# NVIE_011070 Putative guanosine polyphosphate pyrophosphohydrolase/synthetase in Nitrososphaera viennensis [A0A060HP45]

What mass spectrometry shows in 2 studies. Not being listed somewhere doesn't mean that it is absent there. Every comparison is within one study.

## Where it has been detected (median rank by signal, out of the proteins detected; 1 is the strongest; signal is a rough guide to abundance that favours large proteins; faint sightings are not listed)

- cultured cells  no. 310 of 1100 (2 studies, 280 to 340)

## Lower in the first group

- Nitrososphaera viennensis strain EN76 cultures | 0.1 mM vs 2 mM inorganic carbon, with catalase | 1.5× (n=9)
- Nitrososphaera viennensis strain EN76 cultures | 0.1 mM vs 0.25 mM inorganic carbon, with pyruvate | 1.6× (n=5)